## Mus musculus Trim25, E3 ubiquitin/ISG15 ligase TRIM25

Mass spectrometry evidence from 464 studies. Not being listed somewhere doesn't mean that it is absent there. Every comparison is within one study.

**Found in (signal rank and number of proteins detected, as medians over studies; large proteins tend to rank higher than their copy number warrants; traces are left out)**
E0771 cells | no. 710 of 6000 (1 study)
tendon | no. 550 of 2300 (1 study)
glomeruli | no. 1200 of 9700 (1 study)
blood progenitor cells | no. 1100 of 8300 (1 study)
podocytes | no. 950 of 5500 (2 studies, 840 to 1100)
gastruloids | no. 930 of 5000 (1 study)
kidney glomerulus | no. 1200 of 8800 (1 study)
N9 microglia | no. 1100 of 6300 (1 study)
embryonic stem cells | no. 980 of 4900 (26 studies, middle half 810 to 1400)
IMG microglial cells | no. 1300 of 7700 (2 studies, 710 to 1900)
bEnd.3 cells | no. 1100 of 5300 (2 studies, 930 to 1200)
iKras PDAC cells | no. 1100 of 5100 (1 study)
immortalized bone marrow-derived macrophages | no. 1000 of 4400 (5 studies, 970 to 2100)
pluripotent stem cells | no. 1300 of 7000 (1 study)
nucleus pulposus | no. 1000 of 4300 (1 study)
liver endothelial cells | no. 1000 of 4100 (1 study)
RAW264.7 cells | no. 1100 of 4900 (5 studies, 960 to 1600)
colon epithelium (Mus musculus with Citrobacter rodentium) | no. 1300 of 6300 (1 study)
reticulocytes | no. 790 of 2500 (1 study)
Paneth cells (Mus musculus with Salmonella enterica) | no. 1100 of 4600 (1 study)
colon epithelial cells | no. 1200 of 5800 (4 studies, 900 to 2400)
cardiac endothelial cells | no. 760 of 2100 (1 study)
Paneth cells | no. 1100 of 4600 (1 study)
Th2 cells | no. 1500 of 7200 (2 studies, 1200 to 1700)
ML-1 cells | no. 1500 of 7000 (1 study)
bone marrow-derived macrophages | no. 1300 of 5600 (10 studies, middle half 1000 to 1600)
preosteoclasts | no. 1300 of 5600 (1 study)
pancreas | no. 1500 of 7000 (3 studies, 890 to 1700)
pericytes | no. 1300 of 5000 (1 study)
lymph node T cells | no. 1500 of 7000 (1 study)
spleen B cells | no. 1400 of 5900 (2 studies, 1300 to 1600)
B cells | no. 1400 of 6000 (3 studies, 470 to 1600)
mesangial cells | no. 1100 of 3500 (1 study)
glomerular endothelial cells | no. 1200 of 4000 (1 study)
spinal cord macrophages | no. 1700 of 8400 (1 study)
lung fibroblasts | no. 1600 of 7100 (1 study)
cultured microglia | no. 1600 of 7000 (1 study)
skin fibroblasts | no. 1400 of 5400 (1 study)
KPK cells | no. 1200 of 3700 (1 study)
peritoneal macrophages | no. 1700 of 6800 (1 study)
activated B cells | no. 1800 of 7800 (2 studies, 1700 to 1900)
peritoneal exudate cells | no. 1400 of 4700 (1 study)
gastric epithelial cells | no. 1400 of 4400 (1 study)
LLC cells | no. 1500 of 5500 (1 study)
KP-1 cells | no. 1300 of 3600 (1 study)
alveolar macrophages | no. 1400 of 4000 (1 study)
Hoxb8-derived macrophages | no. 1500 of 5100 (2 studies, 1300 to 1800)
spermatogonia | no. 1700 of 5900 (2 studies, 1600 to 1700)
J774A.1 cells | no. 1700 of 5900 (1 study)
lacrimal gland | no. 860 of 1500 (1 study)
cecum | no. 1500 of 4200 (1 study)
brain endothelial cells | no. 1600 of 4900 (4 studies, 1200 to 2400)
macrophages | no. 1700 of 5500 (2 studies, 1300 to 2100)
cytotoxic T cells | no. 1900 of 6600 (5 studies, 1600 to 2000)
immortalized macrophages | no. 1300 of 3400 (2 studies, 1200 to 1500)
glomerulus | no. 1600 of 5100 (4 studies, 1300 to 1800)
sperm | no. 1600 of 4600 (2 studies, 510 to 2600)
osteoclasts | no. 1400 of 3400 (1 study)
colon (Mus musculus with Citrobacter rodentium) | no. 1600 of 4700 (1 study)
alveolar type 2 cells | no. 1400 of 3700 (1 study)
LM3 cells | no. 1800 of 5800 (1 study)
dorsal root ganglion macrophages | no. 1000 of 1900 (1 study)
bone marrow pro/pre-B cells | no. 1500 of 4200 (1 study)
forebrain | no. 2100 of 7600 (1 study)
marginal zone B cells | no. 1700 of 4900 (1 study)
splenic marginal zone B cells | no. 1700 of 4900 (1 study)
Ba/F3 cells | no. 1700 of 4900 (3 studies, 1500 to 2000)
ileum | no. 1900 of 6100 (1 study)
distal colon | no. 1900 of 6000 (1 study)
pancreatic islets | no. 2100 of 7200 (4 studies, 1400 to 2700)
BV-2 cells | no. 1900 of 6100 (4 studies, 1200 to 2400)
thymus | no. 2200 of 7800 (3 studies, 1900 to 3300)
proximal colon | no. 1900 of 5900 (1 study)
intestinal organoids | no. 1800 of 5300 (2 studies, 1700 to 1900)
jejunum | no. 2000 of 6700 (2 studies, 1900 to 2200)
lung | no. 1900 of 5800 (17 studies, middle half 1600 to 2300)
RIL-175 cells | no. 1100 of 1900 (1 study)
muscle stem cells | no. 1900 of 5900 (2 studies, 1700 to 2200)
3T3-L1 adipocytes | no. 1400 of 3000 (1 study)
bone marrow | no. 2200 of 7600 (2 studies, 2100 to 2400)
bone marrow monocytes | no. 1600 of 4100 (1 study)
cortical astrocytes | no. 2100 of 6500 (1 study)
paw skin | no. 2100 of 6900 (2 studies, 930 to 3400)
peritoneal mast cells | no. 1800 of 4700 (1 study)
hepatocytes | no. 2200 of 7100 (2 studies, 1400 to 3000)
kidney tubules | no. 2000 of 6100 (2 studies, 1800 to 2300)
NSC-34 cells | no. 2100 of 6300 (1 study)
CGR8 cells | no. 2000 of 6000 (1 study)
leukemia stem cells | no. 2100 of 6100 (2 studies, 1900 to 2200)
spleen | no. 2200 of 6600 (11 studies, middle half 1900 to 2500)
CD8+ T cells | no. 2200 of 6700 (12 studies, middle half 1600 to 3000)
kidney | no. 2000 of 5800 (20 studies, middle half 1700 to 2600)
mast cells | no. 2200 of 6600 (1 study)
T cells | no. 2100 of 6100 (3 studies, 2000 to 2400)
AML cells | no. 2000 of 5600 (1 study)
bone marrow neutrophils | no. 1700 of 3800 (2 studies, 1300 to 2000)
pancreatic epithelial cells | no. 2000 of 5400 (1 study)
visceral adipose tissue | no. 2500 of 8700 (1 study)
microglia | no. 2100 of 6000 (9 studies, middle half 2100 to 2400)
preMegE bone marrow progenitors | no. 1800 of 4200 (1 study)
preCFU-E bone marrow progenitors | no. 1800 of 4400 (1 study)
embryo | no. 2100 of 5700 (1 study)
liver sinusoidal endothelial cells | no. 2200 of 6500 (1 study)
liver-recruited macrophages | no. 1900 of 4600 (1 study)
activated splenocytes | no. 2000 of 5000 (1 study)
liver | no. 2000 of 5200 (73 studies, middle half 1500 to 2400)
synovial fluid cells | no. 1600 of 3100 (1 study)
stomach | no. 2400 of 7700 (3 studies, 2200 to 2700)
spermatocytes | no. 2300 of 7000 (1 study)
large intestine | no. 2400 of 7300 (1 study)
MH22a cells | no. 2200 of 6300 (1 study)
gonadal white adipocytes | no. 2500 of 7600 (1 study)
bone marrow-derived dendritic cells | no. 1600 of 3200 (1 study)
small cell lung cancer cells | no. 2200 of 5700 (1 study)
natural killer cells | no. 1900 of 4600 (2 studies, 1900 to 2000)
heart left ventricle | no. 2100 of 5000 (3 studies, 1700 to 2600)
small intestine epithelium | no. 1900 of 4200 (2 studies)
mammary tumor cells | no. 1500 of 2700 (1 study)
lineage-negative bone marrow cells | no. 1900 of 4000 (1 study)
cortical thymic epithelial cells | no. 1600 of 2900 (1 study)
CD4+ T cells | no. 2500 of 7100 (7 studies, 2300 to 3400)
pancreatic cancer cells | no. 2500 of 7100 (1 study)
AML12 cells | no. 1900 of 4100 (3 studies, 1200 to 2000)
pancreatic cancer organoids | no. 2200 of 5100 (1 study)
dorsal root ganglion | no. 2700 of 7900 (3 studies, 2500 to 2700)
cecal submucosal edema | no. 1400 of 2100 (1 study)
subcutaneous adipose tissue | no. 2400 of 6200 (2 studies, 2300 to 2500)
BMA3.1A7 cells | no. 2300 of 5500 (1 study)
reprogrammed hepatocytes | no. 1900 of 3800 (1 study)
Neuro-2a cells | no. 2700 of 7200 (2 studies, 2300 to 3000)
neuroblastoma tumor | no. 2800 of 8200 (2 studies, 1900 to 3800)
splenic red pulp macrophages | no. 2500 of 6400 (1 study)
lung neutrophils | no. 2000 of 4000 (2 studies, 1900 to 2100)
adipose tissue | no. 2600 of 6500 (1 study)
embryonic fibroblasts | no. 2500 of 6400 (19 studies, middle half 1800 to 3000)
hematopoietic progenitor cells | no. 2600 of 6600 (1 study)
intestinal epithelial cells | no. 2700 of 7300 (1 study)
intestine | no. 2800 of 7600 (3 studies, 2100 to 2900)
blood myeloid cells | no. 2500 of 6000 (1 study)
RAW264.7 cells (Mus musculus with Streptococcus suis) | no. 1700 of 2800 (1 study)
lung adenocarcinoma cells | no. 2400 of 5500 (1 study)
kidney medullary cells | no. 2100 of 4200 (1 study)
MPC3 cells | no. 1700 of 2500 (1 study)
mini-oocytes | no. 2600 of 6000 (1 study)
skeletal muscle | no. 2700 of 6500 (3 studies, 2700 to 3200)
MutuDC cells | no. 2700 of 6400 (1 study)
NIH-3T3 cells | no. 2400 of 5300 (6 studies, 1900 to 2700)
colon | no. 2100 of 3900 (9 studies, middle half 1600 to 2200)
ovary | no. 2800 of 6900 (2 studies, 2300 to 3300)
muscle | no. 2000 of 3500 (1 study)
granulosa cells | no. 1900 of 3200 (1 study)
brown adipose tissue | no. 2400 of 4700 (3 studies, 970 to 3000)
MEF cells | no. 2500 of 5100 (1 study)
naive CD8+ T cells | no. 2500 of 4700 (2 studies, 2100 to 3000)
neural stem cells | no. 2100 of 3100 (1 study)
cardiac outflow tract | no. 3000 of 6200 (1 study)
right ventricle | no. 2700 of 5100 (1 study)
spinal cord neural stem cells | no. 2800 of 5400 (1 study)
mIMCD-3 cells | no. 2700 of 5100 (2 studies, 2500 to 2900)
naive CD4+ T cells | no. 2500 of 4200 (2 studies, 2200 to 2700)
MIN6 cells | no. 2900 of 5600 (2 studies, 2000 to 3800)
retina | no. 3000 of 5900 (6 studies, 2100 to 4200)
heart | no. 2700 of 4600 (12 studies, middle half 2200 to 3100)
blastocyst | no. 2600 of 4400 (3 studies, 2200 to 3000)
gonadal adipose tissue | no. 3100 of 6400 (1 study)
astrocytes | no. 3200 of 6800 (2 studies, 2300 to 4200)
diaphragm | no. 3100 of 6100 (1 study)
lung tumor | no. 2800 of 5000 (2 studies, 2500 to 3100)
tenocytes | no. 3100 of 6200 (1 study)
brain | no. 3300 of 6900 (7 studies, 2500 to 6100)
small intestine | no. 3100 of 6000 (2 studies, 2600 to 3600)
Hoxb8 progenitor cells | no. 2800 of 4800 (1 study)
right atrium | no. 3000 of 5500 (2 studies, 2900 to 3100)
epididymal white adipose tissue | no. 3000 of 5500 (4 studies, 2300 to 3700)
sciatic nerve | no. 3400 of 7000 (3 studies, 2700 to 4000)
hepatoma cells | no. 3800 of 8600 (1 study)
left ventricle | no. 3000 of 5100 (2 studies, 2500 to 3400)
posterior presomitic mesoderm | no. 3600 of 7400 (1 study)
submandibular gland | no. 2600 of 3900 (1 study)
Hepa 1-6 cells | no. 3300 of 6100 (2 studies, 3000 to 3600)
left atrium | no. 3000 of 5300 (2 studies, 2900 to 3200)
cortical cultures | no. 2700 of 4200 (1 study)
γδT17 cells | no. 3300 of 6100 (1 study)
sublingual gland | no. 2700 of 3900 (1 study)
dentate gyrus | no. 2900 of 4700 (1 study)
cardiomyocytes | no. 3300 of 5800 (2 studies, 3200 to 3300)
anterior presomitic mesoderm | no. 3700 of 7500 (1 study)
thoracic aorta | no. 3900 of 7900 (1 study)
C2C12 cells | no. 3400 of 6100 (2 studies, 3100 to 3700)
circle of Willis | no. 2800 of 4000 (1 study)
somites | no. 3800 of 7500 (1 study)
primary myoblasts | no. 3100 of 5000 (2 studies, 2400 to 3800)
fibroblasts | no. 3500 of 6400 (2 studies, 3000 to 4100)
subcutaneous white adipose tissue | no. 3500 of 6100 (3 studies, 2900 to 3500)
aorta | no. 3100 of 4800 (1 study)
T-cell blasts | no. 2900 of 4100 (1 study)
testis | no. 3800 of 7200 (5 studies, 1500 to 5100)
Th17 cells | no. 3100 of 4600 (2 studies, 1900 to 4200)
soleus muscle | no. 3300 of 5100 (2 studies, 3100 to 3400)
bone marrow inflammatory monocytes | no. 3800 of 6700 (1 study)
cortical GFP-negative cells | no. 3200 of 4700 (1 study)
B16-F10 cells | no. 4000 of 7400 (1 study)
neural retina | no. 3800 of 6200 (2 studies, 3400 to 4300)
femur | no. 3900 of 6200 (1 study)
forearm bone | no. 3900 of 6400 (1 study)
striatum | no. 4700 of 8800 (1 study)
hippocampus | no. 4500 of 8000 (2 studies, 4000 to 5000)
head | no. 3900 of 5800 (1 study)
pelvis | no. 4000 of 6100 (1 study)
cerebral cortex | no. 4800 of 7700 (2 studies, 4600 to 4900)
embryo head | no. 4800 of 7400 (1 study)
mammary xenograft tumor (Homo sapiens with Mus musculus) | no. 5100 of 8100 (1 study)
round spermatids | no. 4900 of 7000 (1 study)
thalamus | no. 5700 of 8800 (1 study)

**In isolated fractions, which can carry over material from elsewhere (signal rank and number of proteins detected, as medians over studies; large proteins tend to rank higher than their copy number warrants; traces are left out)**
J774 macrophages, light membranes | no. 210 of 3100 (1 study)
iKras PDAC cells, RNA-bound proteins (OOPS interface) | no. 280 of 2600 (1 study)
liver, extracellular matrix | no. 540 of 2800 (1 study)
embryonic stem cells, cytosol | no. 650 of 3300 (1 study)
embryonic stem cells, nuclear extract | no. 600 of 2700 (1 study)
embryonic stem cells, nucleus | no. 1100 of 6700 (1 study)
pancreas, soluble fraction | no. 910 of 4000 (1 study)
MH-S cells, extracellular vesicles | no. 990 of 4300 (1 study)
primary myoblasts, cytoplasm | no. 970 of 3800 (1 study)
stem cells, chromatin | no. 1100 of 4300 (1 study)
liver, cytoplasm | no. 1400 of 6600 (1 study)
liver, post-nuclear supernatant | no. 1100 of 3800 (1 study)
bone marrow, cytoplasm | no. 1700 of 7300 (1 study)
brain microvessels, microvascular fragments | no. 2000 of 9100 (1 study)

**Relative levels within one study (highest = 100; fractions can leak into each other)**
liver 100, kidney 90, brain 21
blastocyst 100, morula 56, 4-cell embryo 37, 8-cell embryo 36, down to MII oocytes 20
liver 100, kidney 92, brain 50
stomach 100, spleen 96, large intestine 94, bone marrow 88, down to brain 16
paw skin 100, dorsal root ganglion 26, sciatic nerve 17, dorsal spinal cord 5
fractions of 4T1 cells: large extracellular vesicles 100, 2800 g pellet 93, blebbisomes 39, small extracellular vesicles 33

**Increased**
LPS + IL-4 stimulation vs naive, in primary B cells from mouse lymph nodes, activated in culture: 1.6× (n=3)
blastocyst vs full-grown oocyte, in blastocysts from C57BL/6J female x PWK/PhJ male mice, cultured in vitro from 8-cell embryos vs full-grown oocytes of C57BL/6J female mice: quantified only in Blastocyst (n=2)
CD3/CD28 stimulation for 48 h vs not stimulated, Foxk1 knockout, in CD8+ T cells from wild-type mice: 1.9× (n=4)
DSS colitis day 80 vs healthy, in decellularized extracellular matrix of colon from mice: 1.6× (n=5)
Clpp knockout vs control, both with non-targeting siRNA, in immortalized mouse embryonic fibroblasts: 2× (n=3)
Pam3CSK4 priming then transfected Kdo2-lipid A vs untreated, in immortalized bone-marrow-derived macrophages from mice: 1.6× (n=3)
monocytic MDSC vs TAM, in purified monocytic myeloid-derived suppressor cells differentiated ex vivo from bone marrow of C57BL/6 mice vs ex vivo differentiated bone marrow-derived myeloid cells of C57BL/6 mice cultured in B16F0-MCSF conditioned medium: 8.1× (n=3)
CpG vs mock, in MutuDC dendritic cell line from mouse: 2.6× (n=3)
Mettl9 knockout vs wild type, in neural stem cells differentiated in culture from mouse E14 embryonic stem cells: 1.9× (n=3)
round spermatids vs late diplotene spermatocytes, in sorted male germ cells from mouse testis: 2× (n=3)
smooth muscle-specific LRP1 knockout vs wild type, in superior mesenteric artery of 14-week-old mice: quantified only in LRP1 knockout (n=4)

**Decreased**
ZNG1 mutant vs wild type, both with Beng50, in cultured mouse cells with mutant ZNG1 vs cultured mouse cells with wild-type ZNG1: 2× (n=4)
Lonp1 siRNA knockdown (48 h) vs non-targeting siRNA, in immortalized mouse embryonic fibroblasts: quantified only in control (n=3)
Lonp1 siRNA knockdown vs non-targeting siRNA, both in Clpp knockout cells, in immortalized mouse embryonic fibroblasts: 1.9× (n=3)
96 h vs 0 h, in mouse embryonic stem cell-derived gastruloids: 1.6× (n=3)
120 h vs 0 h, in mouse embryonic stem cell-derived gastruloids: 1.7× (n=3)
72 h vs 0 h, in mouse embryonic stem cell-derived gastruloids: 1.8× (n=3)
postnatal day 5 vs day 2, in oocytes isolated from mouse ovaries: 1.7× (n=6)
postnatal day 15 vs day 10, in oocytes isolated from mouse ovaries: 1.5× (n=6)

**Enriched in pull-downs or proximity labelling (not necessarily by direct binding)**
anti-GR pull-down vs IgG pull-down, in wild-type cells, in anti-GR ChIP pull-downs from mouse embryonic fibroblasts: quantified only in wild-type GR (n=3)
FLAG-Eif4a2 isoform 1 pull-down vs empty FLAG vector, in anti-FLAG pull-downs from Eif4a2-knockout mouse embryonic stem cells: 4.8× (n=3)
wild-type SFPQ pull-down vs empty vector, in co-immunoprecipitations from mouse N2A cells expressing HA-tagged human SFPQ variants or empty vector: 2.3× (n=4)
altSFPQ pull-down vs empty vector, in co-immunoprecipitations from mouse N2A cells expressing HA-tagged human SFPQ variants or empty vector: 2.6× (n=4)
NLS-truncated SFPQ pull-down vs empty vector, in co-immunoprecipitations from mouse N2A cells expressing HA-tagged human SFPQ variants or empty vector: 2.6× (n=4)
Biotin-pd7SK pull-down vs scrambled Biotin-scr control, in streptavidin pull-downs with biotinylated RNA oligonucleotides from lysate of mouse NSC-34 cells: 14× (n=3)
KLF5 antibody pull-down vs IgG control, in anti-KLF5 and control IgG immunoprecipitations from mouse trophoblast stem cells: quantified only in TSC KLF5 (n=3)

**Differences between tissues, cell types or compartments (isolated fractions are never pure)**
isolated brain endothelial cells vs full brain tissue, in Mus musculus: 140× higher (n=4)
dorsal spinal cord vs dorsal root ganglia, in Mus musculus: 5.2× lower (n=6)
BFP-positive vs reporter-negative cells, in FACS-sorted cells from mouse embryonic stem cell-derived gastruloids: 4.9× higher (n=3)
GFP-positive vs reporter-negative cells, in FACS-sorted cells from mouse embryonic stem cell-derived gastruloids: 2× higher (n=3)
RFP-positive vs reporter-negative cells, in FACS-sorted cells from mouse embryonic stem cell-derived gastruloids: 3.2× higher (n=3)
kidney vs brain, in Mus musculus: 4.2× higher (n=2)
kidney vs brain, in Mus musculus: 1.8× higher (n=2)
liver vs brain, in Mus musculus: 4.8× higher (n=2)
liver vs brain, in Mus musculus: 2× higher (n=2)
lung vs liver, ZT7, in Mus musculus nuclear extract: 1.5× lower (n=3)

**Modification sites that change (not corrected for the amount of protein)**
K300 ubiquitylation (GlyGly on lysine) (Q61510): MuRF1 overexpression vs empty vector control, in tibialis anterior muscle of adult C57BL/6 mice electroporated with plasmid: quantified only in MuRF1 overexpression (n=4)
S401 phosphorylation (Q61510): insulin (100 nM, 10 min) vs no insulin, in dexamethasone-treated cells, in mouse 3T3-L1 adipocytes differentiated in culture: 9.5× higher (n=4)
S401 phosphorylation (Q61510): dexamethasone vs untreated, both unstimulated, in mouse 3T3-L1 adipocytes differentiated in culture: 11× lower (n=4)
S404 phosphorylation (Q61510): insulin (100 nM, 10 min) vs no insulin, in control cells, in mouse 3T3-L1 adipocytes differentiated in culture: 2× higher (n=6)
S404 phosphorylation (Q61510): dexamethasone vs untreated, both unstimulated, in mouse 3T3-L1 adipocytes differentiated in culture: 10× lower (n=4)
S404 phosphorylation (Q61510): quizartinib (24 h) vs untreated, in mouse Ba/F3 cells expressing FLT3-ITD with the insertion in the juxtamembrane domain: 1.9× lower (n=4)
S424 phosphorylation (Q61510): JAK2 V617F vs wild-type JAK2, both untreated, in mouse Ba/F3 pro-B cells expressing JAK2: 9.8× lower (n=4)
S424 phosphorylation (Q61510): pilocarpine-induced status epilepticus vs mock treatment, both 4 h after, diazepam given to both, in hippocampus of adult male C57BL/6N mice: 1.7× higher (n=4)
S424 phosphorylation (Q61510): pilocarpine-induced status epilepticus vs mock treatment, both 24 h after, diazepam given to both, in hippocampus of adult male C57BL/6N mice: 1.4× higher (n=4)